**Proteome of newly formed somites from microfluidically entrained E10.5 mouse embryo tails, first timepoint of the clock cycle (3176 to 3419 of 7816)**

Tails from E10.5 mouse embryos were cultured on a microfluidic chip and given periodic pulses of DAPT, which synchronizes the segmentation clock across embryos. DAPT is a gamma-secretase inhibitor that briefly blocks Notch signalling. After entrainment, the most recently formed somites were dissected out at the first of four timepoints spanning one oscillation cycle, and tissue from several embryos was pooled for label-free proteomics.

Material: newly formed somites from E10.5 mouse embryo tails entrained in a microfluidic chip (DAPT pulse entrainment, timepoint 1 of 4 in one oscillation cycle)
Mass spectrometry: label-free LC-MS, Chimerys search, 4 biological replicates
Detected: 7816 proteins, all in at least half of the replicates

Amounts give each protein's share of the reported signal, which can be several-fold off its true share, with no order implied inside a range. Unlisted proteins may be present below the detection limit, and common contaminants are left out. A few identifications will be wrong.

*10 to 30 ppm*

| symbol | accession | protein |
| --- | --- | --- |
| Abitram | Q80ZQ9 | Protein Abitram |
| Acap2 | D4AFX6 | Centaurin beta 2 |
| Afap1l1 | Q8BZI0 | Actin filament-associated protein 1-like 1 |
| Agk | Q9ESW4 | Acylglycerol kinase, mitochondrial |
| Aldh1b1 | Q9CZS1 | Aldehyde dehydrogenase X, mitochondrial |
| Aldh6a1 | Q9EQ20 | Methylmalonate-semialdehyde/malonate-semialdehyde dehydrogenase [acylating], mitochondrial |
| Ankrd28 | Q505D1 | Serine/threonine-protein phosphatase 6 regulatory ankyrin repeat subunit A |
| Apmap | Q9D7N9 | Adipocyte plasma membrane-associated protein |
| Araf | P04627 | Serine/threonine-protein kinase A-Raf |
| Arf6 | P62331 | ADP-ribosylation factor 6 |
| Arfgef2 | A2A5R2 | Brefeldin A-inhibited guanine nucleotide-exchange protein 2 |
| Arg1 | Q61176 | Arginase-1 |
| Armcx4 | E9PWM3 | Armadillo repeat-containing, X-linked 4 |
| Atad5 | Q4QY64 | ATPase family AAA domain-containing protein 5 |
| Atf7ip | Q7TT18 | Activating transcription factor 7-interacting protein 1 |
| Atr | A0A1L1SSL9 | Serine/threonine-protein kinase ATR |
| Atxn7l3b | Q3UD01 | Ataxin-7-like protein 3B |
| AW551984 | Q8BGF0 | Expressed sequence AW551984 |
| Bag5 | Q8CI32 | BAG family molecular chaperone regulator 5 |
| Baz2a | A0A1W2P6X9 | Bromodomain adjacent to zinc finger domain protein 2A |
| Bcl7a | Q9CXE2 | B-cell CLL/lymphoma 7 protein family member A |
| Bmp7 | P23359 | Bone morphogenetic protein 7 |
| Bnip1 | Q6QD59 | Vesicle transport protein SEC20 |
| Brcc3 | P46737 | Lys-63-specific deubiquitinase BRCC36 |
| Ca13 | Q9D6N1 | Carbonic anhydrase 13 |
| Ccdc50 | A6H6M8 | Coiled-coil domain containing 50 |
| Ccnyl1 | D3YUJ3 | Cyclin-Y-like protein 1 |
| Cdc42ep4 | Q9JM96 | Cdc42 effector protein 4 |
| Cep76 | Q0VEJ0 | Centrosomal protein of 76 kDa |
| Cgn | E9QMC1 | Cingulin |
| Chd3 | B1AR17 | Chromodomain helicase DNA-binding protein 3 |
| Chlsn | Q9CXL3 | Cholesin |
| Chtf18 | A0A0R4J0I4 | CTF18, chromosome transmission fidelity factor 18 homolog (S. cerevisiae), isoform CRA_a |
| Cks2 | P56390 | Cyclin-dependent kinases regulatory subunit 2 |
| Clns1a | Q923F1 | Chloride channel, nucleotide-sensitive, 1A |
| Clptm1 | Q8VBZ3 | Putative lipid scramblase CLPTM1 |
| Cog3 | E9QL65 | Conserved oligomeric Golgi complex subunit 3 |
| Col5a1 | B1AWB9 | Collagen, type V, alpha 1 |
| Commd3 | Q63829 | COMM domain-containing protein 3 |
| Cox17 | P56394 | Cytochrome c oxidase copper chaperone |
| Crip2 | Q9DCT8 | Cysteine-rich protein 2 |
| Crtap | Q9CYD3 | Cartilage-associated protein |
| Cthrc1 | A2RRY6 | Collagen triple helix repeat containing 1 |
| Cwc25 | Q9DBF7 | Pre-mRNA-splicing factor CWC25 homolog |
| Cwc27 | Q3TKY6 | Spliceosome-associated protein CWC27 homolog |
| Cwf19l2 | Q8BG79 | CWF19-like protein 2 |
| Cyp20a1 | Q8BKE6 | Cytochrome P450 20A1 |
| Ddx11 | Q6AXC6 | ATP-dependent DNA helicase DDX11 |
| Dhcr24 | Q8VCH6 | Delta(24)-sterol reductase |
| Dnaaf5 | B9EJR8 | Dynein axonemal assembly factor 5 |
| Dnaaf9 | Q7TT23 | Dynein axonemal assembly factor 9 |
| Dpy30 | Q99LT0 | Protein dpy-30 homolog |
| Dr1 | Q3UMQ2 | Putative uncharacterized protein |
| Drosha | Q5HZJ0 | Ribonuclease 3 |
| Dync2h1 | Q45VK7 | Cytoplasmic dynein 2 heavy chain 1 |
| Egln1 | Q91YE3 | Egl nine homolog 1 |
| Emsy | Q8BMB0 | BRCA2-interacting transcriptional repressor EMSY |
| Ermp1 | Q3UVK0 | Endoplasmic reticulum metallopeptidase 1 |
| Exoc5 | Q3TPX4 | Exocyst complex component 5 |
| Exosc4 | Q921I9 | Exosome complex component RRP41 |
| Fads1 | Q920L1 | Acyl-CoA (8-3)-desaturase |
| Fanci | Q8K368 | Fanconi anemia group I protein homolog |
| Fdft1 | P53798 | Squalene synthase |
| Fdx1 | P46656 | Adrenodoxin, mitochondrial |
| Flrt3 | Q8BGT1 | Leucine-rich repeat transmembrane protein FLRT3 |
| Fras1 | Q80T14 | Extracellular matrix organizing protein FRAS1 |
| Gcc1 | Q9D4H2 | GRIP and coiled-coil domain-containing protein 1 |
| Get4 | Q9D1H7 | Golgi to ER traffic protein 4 homolog |
| Gins1 | Q9CZ15 | DNA replication complex GINS protein PSF1 |
| Gins4 | Q99LZ3 | DNA replication complex GINS protein SLD5 |
| Git2 | E9PVA6 | ARF GTPase-activating protein GIT2 |
| Glipr2 | Q9CYL5 | Golgi-associated plant pathogenesis-related protein 1 |
| Gm5814 | J3QP80 |  |
| Gna11 | Q3UPA1 | Guanine nucleotide binding protein, alpha 11 |
| Gnl3l | Q6PGG6 | Guanine nucleotide-binding protein-like 3-like protein |
| Greb1l | B9EJV3 | GREB1-like protein |
| Gripap1 | Q8VD04 | GRIP1-associated protein 1 |
| Gspt2 | Q149F3 | Eukaryotic peptide chain release factor GTP-binding subunit ERF3B |
| Gss | Q3TWM2 | Glutathione synthetase |
| Haus5 | Q9D786 | HAUS augmin-like complex subunit 5 |
| Haus6 | Q6NV99 | HAUS augmin-like complex, subunit 6 |
| Hddc2 | Q3SXD3 | 5'-deoxynucleotidase HDDC2 |
| Hdhd2 | Q3UGR5 | Haloacid dehalogenase-like hydrolase domain-containing protein 2 |
| Helz | Q6DFV5 | Probable helicase with zinc finger domain |
| Hoxc12 | Q8K5B8 | Homeobox protein Hox-C12 |
| Ints8 | Q80V86 | Integrator complex subunit 8 |
| Itga1 | Q3V3R4 | Integrin alpha-1 |
| Jmy | A0A0R4J0V4 | Junction-mediating and -regulatory protein |
| Kank1 | E9Q238 | KN motif and ankyrin repeat domains 1 |
| Kat6a | G3X940 | Histone acetyltransferase |
| Kat8 | Q9D1P2 | Histone acetyltransferase KAT8 |
| Kdm5a | Q3UXZ9 | Lysine-specific demethylase 5A |
| Klhl22 | H9KV05 | Kelch-like protein 22 |
| Klhl9 | Q6ZPT1 | Kelch-like protein 9 |
| Kmt2b | F8WJ40 | Histone-lysine N-methyltransferase |
| Ksr1 | Q61097 | Kinase suppressor of Ras 1 |
| Lamb2 | Q61292 | Laminin subunit beta-2 |
| Lgmn | O89017 | Legumain |
| Lmo4 | P61969 | LIM domain transcription factor LMO4 |
| Lrch3 | Q8BVU0 | DISP complex protein LRCH3 |
| Lrrc41 | Q8K1C9 | Leucine-rich repeat-containing protein 41 |
| Maea | Q4VC33 | E3 ubiquitin-protein transferase MAEA |
| Maged1 | Q3UIL5 | Putative uncharacterized protein |
| Map2k7 | Q8CE90 | Dual specificity mitogen-activated protein kinase kinase 7 |
| Mcat | Q8R3F5 | Malonyl-CoA-acyl carrier protein transacylase, mitochondrial |
| Meaf6 | Q2VPQ9 | Chromatin modification-related protein MEAF6 |
| Med12 | A2AGH6 | Mediator of RNA polymerase II transcription subunit 12 |
| Med23 | E9QNV2 | Mediator of RNA polymerase II transcription subunit 23 |
| Mettl13 | Q91YR5 | eEF1A lysine and N-terminal methyltransferase |
| Mlst8 | Q9DCJ1 | Target of rapamycin complex subunit LST8 |
| Morf4l2 | Q3TME1 | Putative uncharacterized protein |
| Mrpl3 | Q91XB2 | Mitochondrial ribosomal protein L3 |
| Mrpl38 | Q8K2M0 | Large ribosomal subunit protein mL38 |
| Mrpl4 | Q9DCU6 | Large ribosomal subunit protein uL4m |
| Mrpl44 | Q9CY73 | Large ribosomal subunit protein mL44 |
| Mrpl58 | Q8R035 | Large ribosomal subunit protein mL62 |
| Mrps15 | Q9DC71 | Small ribosomal subunit protein uS15m |
| Mrps6 | P58064 | Small ribosomal subunit protein bS6m |
| Mtmr2 | Q9Z2D1 | Phosphatidylinositol-3,5-bisphosphate 3-phosphatase MTMR2 |
| Mtx2 | O88441 | Metaxin-2 |
| Myl3 | P09542 | Myosin light chain 3 |
| Myo18a | E9QAX2 | Unconventional myosin-XVIIIa |
| Myo1e | E9Q634 | Unconventional myosin-Ie |
| Nanp | Q9CPT3 | N-acylneuraminate-9-phosphatase |
| Napg | Q8C1T5 | Putative uncharacterized protein |
| Ncapd3 | A0EQY3 | Jacobsen syndrome region 2 protein |
| Ncapg2 | Q6DFV1 | Condensin-2 complex subunit G2 |
| Ndufb1 | P0DN34 | NADH dehydrogenase [ubiquinone] 1 beta subcomplex subunit 1 |
| Ndufb8 | Q9D6J5 | NADH dehydrogenase [ubiquinone] 1 beta subcomplex subunit 8, mitochondrial |
| Nfs1 | Q9Z1J3 | Cysteine desulfurase |
| Nfu1 | A0A0N4SUH8 | NFU1 iron-sulfur cluster scaffold homolog, mitochondrial |
| Notch2 | O35516 | Neurogenic locus notch homolog protein 2 |
| Nptn | P97300 | Neuroplastin |
| Nsmce3 | Q6KAQ0 | MFLJ00211 protein |
| Osbpl1a | Q91XL9 | Oxysterol-binding protein-related protein 1 |
| Palm | Q3TRX4 | Putative uncharacterized protein |
| Pcdh8 | Q7TSK3 | Protocadherin-8 |
| Pdcd10 | Q8VE70 | Programmed cell death protein 10 |
| Pdxp | P60487 | Chronophin |
| Pef1 | Q8BFY6 | Peflin |
| Phc1 | Q3V116 | Polyhomeotic-like protein 1 |
| Phf10 | K4DI61 | PHD finger protein 10 |
| Phf23 | Q8BSN5 | PHD finger protein 23 |
| Pigt | Q3U5R2 | Putative uncharacterized protein |
| Pih1d1 | Q9CQJ2 | PIH1 domain-containing protein 1 |
| Plbd2 | Q3TCN2 | Putative phospholipase B-like 2 |
| Pnkp | G5E8N7 | Bifunctional polynucleotide phosphatase/kinase |
| Polr1g | Q76KJ5 | DNA-directed RNA polymerase I subunit RPA34 |
| Polr3e | Q3TWE8 | Putative uncharacterized protein |
| Ppp1r2 | Q9DCL8 | Protein phosphatase inhibitor 2 |
| Ppt1 | Q8VBX5 | Palmitoyl-protein thioesterase |
| Prc1 | G3UW86 | Protein regulator of cytokinesis 1 |
| Prepl | Q8C167 | Prolyl endopeptidase-like |
| Prpf18 | Q8BM39 | Pre-mRNA-splicing factor 18 |
| Prune1 | Q8BIW1 | Exopolyphosphatase PRUNE1 |
| Ptp4a2 | O70274 | Protein tyrosine phosphatase type IVA 2 |
| Ptpn13 | G5E8B1 | Protein tyrosine phosphatase, non-receptor type 13 |
| Ptprk | B2RRF0 | Ptprk protein |
| Pycr1 | Q922W5 | Pyrroline-5-carboxylate reductase 1, mitochondrial |
| Q6PIU9 | Q6PIU9 | Uncharacterized protein FLJ45252 homolog |
| Q80X32 | Q80X32 | UPF0461 protein C5orf24 homolog |
| Rab21 | Q6A0C7 | MKIAA0118 protein |
| Racgap1 | Q9WVM1 | Rac GTPase-activating protein 1 |
| Rb1cc1 | Q9ESK9 | RB1-inducible coiled-coil protein 1 |
| Rbm34 | Q8C5L7 | RNA-binding protein 34 |
| Rbm42 | Q91V81 | RNA-binding protein 42 |
| Rbms1 | E9PZ21 | RNA-binding motif, single-stranded-interacting protein 1 |
| Rcor1 | Q8CFE3 | REST corepressor 1 |
| Reep3 | A0A1W2P8A8 | Receptor expression-enhancing protein 3 |
| Reps1 | O54916 | RalBP1-associated Eps domain-containing protein 1 |
| Rpusd2 | Q149F1 | Pseudouridylate synthase RPUSD2 |
| Rrp1 | P56183 | Ribosomal RNA processing protein 1 homolog A |
| Rrp8 | E9PVA2 | Ribosomal RNA-processing protein 8 |
| Rwdd1 | Q9CQK7 | RWD domain-containing protein 1 |
| Sccpdh | Q8R127 | Saccharopine dehydrogenase-like oxidoreductase |
| Selenof | A0A0R4J0K1 | Selenoprotein F |
| Sh3glb2 | Q8R3V5 | Endophilin-B2 |
| Slc39a10 | Q6P5F6 | Zinc transporter ZIP10 |
| Slu7 | Q8BHJ9 | Pre-mRNA-splicing factor SLU7 |
| Slx9 | P58468 | Ribosome biogenesis protein SLX9 homolog |
| Smarcd3 | Q6P9Z1 | SWI/SNF-related matrix-associated actin-dependent regulator of chromatin subfamily D member 3 |
| Snip1 | Q8BIZ6 | Smad nuclear-interacting protein 1 |
| Snrnp27 | Q8K194 | U4/U6.U5 small nuclear ribonucleoprotein 27 kDa protein |
| Snx9 | Q3TZU7 | Sorting nexin |
| Sparc | A0A1L1SSH9 | SPARC |
| Spc25 | Q3UA16 | Kinetochore protein Spc25 |
| Sra1 | Q80VJ2 | Steroid receptor RNA activator 1 |
| Ss18 | Q62280 | Protein SSXT |
| Stam | Q3UMC8 | Putative uncharacterized protein |
| Stam2 | O88811 | Signal transducing adapter molecule 2 |
| Stat1 | A0A087WSP5 | Signal transducer and activator of transcription |
| Steep1 | Q8VDP2 | STING ER exit protein |
| Stx12 | Q9ER00 | Syntaxin-12 |
| Stxbp1 | O08599 | Syntaxin-binding protein 1 |
| Stxbp2 | Q548T0 | Putative uncharacterized protein |
| Stxbp3 | Q60770 | Syntaxin-binding protein 3 |
| Sugp1 | Q8CH02 | SURP and G-patch domain-containing protein 1 |
| Supv3l1 | Q80YD1 | ATP-dependent RNA helicase SUPV3L1, mitochondrial |
| Surf4 | Q64310 | Surfeit locus protein 4 |
| Tab1 | Q8CF89 | TGF-beta-activated kinase 1 and MAP3K7-binding protein 1 |
| Taco1 | Q8K0Z7 | Translational activator of cytochrome c oxidase 1 |
| Tagln | P37804 | Transgelin |
| Tanc1 | B9EJ77 | Tanc1 protein |
| Tatdn1 | Q6P8M1 | Deoxyribonuclease TATDN1 |
| Tbcc | A0A0R4J0M1 | Tubulin-specific chaperone C |
| Tcf20 | Q9EPQ8 | Transcription factor 20 |
| Tfcp2 | Q9ERA0 | Alpha-globin transcription factor CP2 |
| Tgs1 | Q923W1 | Trimethylguanosine synthase |
| Timm10 | P62073 | Mitochondrial import inner membrane translocase subunit Tim10 |
| Tmem209 | Q8BRG8 | Transmembrane protein 209 |
| Toe1 | Q9D2E2 | Target of EGR1 protein 1 |
| Tox4 | Q6A006 | MKIAA0737 protein |
| Trip11 | E9Q512 | Thyroid hormone receptor interactor 11 |
| Trmt10c | Q3UFY8 | tRNA methyltransferase 10 homolog C |
| Tsr2 | H7BWY8 | Pre-rRNA-processing protein TSR2 homolog |
| Ttc27 | Q8CD92 | Tetratricopeptide repeat protein 27 |
| Ttc3 | G5E8T2 | E3 ubiquitin-protein ligase TTC3 |
| Ttk | P35761 | Dual specificity protein kinase TTK |
| Tubgcp6 | G5E8P0 | Gamma-tubulin complex component 6 |
| Tut1 | Q8R3F9 | Speckle targeted PIP5K1A-regulated poly(A) polymerase |
| Txlng | Q8BHN1 | Gamma-taxilin |
| Ube2e2 | Q91W82 | Ubiquitin-conjugating enzyme E2 E2 |
| Ube2g1 | P62254 | Ubiquitin-conjugating enzyme E2 G1 |
| Ube2h | Q3V2N4 | Putative uncharacterized protein |
| Ube2v2 | Q4VBX4 | Ubiquitin-conjugating enzyme E2 variant 2 |
| Ubqln1 | Q66K07 | Ubqln1 protein |
| Ubr3 | Q5U430 | E3 ubiquitin-protein ligase UBR3 |
| Ufm1 | P61961 | Ubiquitin-fold modifier 1 |
| Usp36 | B1AQJ2 | Ubiquitin carboxyl-terminal hydrolase 36 |
| Usp42 | B2RQC2 | Ubiquitin carboxyl-terminal hydrolase 42 |
| Usp8 | Q80U87 | Ubiquitin carboxyl-terminal hydrolase 8 |
| Vac14 | Q80WQ2 | Protein VAC14 homolog |
| Vat1 | Q3TXD3 | Putative uncharacterized protein |
| Vps33b | P59016 | Vacuolar protein sorting-associated protein 33B |
| Vps51 | Q3UVL4 | Vacuolar protein sorting-associated protein 51 homolog |
| Vwa2 | Q70UZ7 | von Willebrand factor A domain-containing protein 2 |
| Washc1 | Q8VDD8 | WASH complex subunit 1 |
| Wdr45b | Q9CR39 | WD repeat domain phosphoinositide-interacting protein 3 |
| Zfp148 | Q3UJ69 | Zinc finger protein 148 |
| Zfp334 | A2A4U6 | Zinc finger protein 334 |
| Zfp36l1 | Q543H2 | Putative uncharacterized protein |
| Zfyve19 | Q9DAZ9 | Abscission/NoCut checkpoint regulator |
| Zkscan3 | A0A0R4J1L3 | Zinc finger protein with KRAB and SCAN domains 3 |
| Zscan21 | Q07231 | Zinc finger and SCAN domain-containing protein 21 |